Equus caballus A0A9R1SNF5 (Phosphoglycerate kinase)

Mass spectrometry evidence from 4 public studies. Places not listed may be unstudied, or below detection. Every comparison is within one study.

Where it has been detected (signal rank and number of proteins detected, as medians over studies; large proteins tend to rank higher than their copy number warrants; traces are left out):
• yolk sac fluid	#32 of 660 (1 study)
• uterine fluid	#64 of 360 (1 study)
• synovial fluid	#200 of 670 (1 study)
• seminal plasma	#260 of 550 (1 study)

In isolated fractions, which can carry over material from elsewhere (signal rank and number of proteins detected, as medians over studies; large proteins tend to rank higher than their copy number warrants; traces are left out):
• synovial fluid, depleted of abundant proteins	#81 of 280 (1 study)